# Caenorhabditis elegans ric-8 (Chaperone ric-8) [Q9GSX9]

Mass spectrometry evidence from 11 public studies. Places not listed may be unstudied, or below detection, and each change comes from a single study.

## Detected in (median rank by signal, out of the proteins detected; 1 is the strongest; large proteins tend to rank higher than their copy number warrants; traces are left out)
• embryo | no. 1100 of 1900 (1 study)
• whole animal | no. 2600 of 6000 (1 study)
• L4 larva | no. 2700 of 6000 (1 study)
• whole organism | no. 2600 of 4900 (2 studies, 2500 to 2700)
• young adult | no. 3000 of 5400 (1 study)
• whole body | no. 3200 of 5100 (3 studies, 1900 to 4300)

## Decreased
• soluble fraction of lysate from non-synchronized hsp-17 deletion Caenorhabditis elegans heated at 37 °C | added Sip1 vs no added chaperone | 2x (n=4)

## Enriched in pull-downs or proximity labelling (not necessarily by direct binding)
• streptavidin pull-downs of biotinylated proteins from whole Caenorhabditis elegans animals | DAF-16::TurboID pull-down vs control line pull-down, wild-type background | quantified only in DAF-16 wild type (n=3)
• streptavidin pull-downs of biotinylated proteins from whole Caenorhabditis elegans animals | DAF-16::TurboID pull-down in daf-2(e1370) vs control line pull-down | quantified only in DAF-16 daf-2 (n=3)
• streptavidin pull-downs from Caenorhabditis elegans worms | UFD-3 TurboID pull-down vs no TurboID control | quantified only in UFD-3 TurboID (n=3)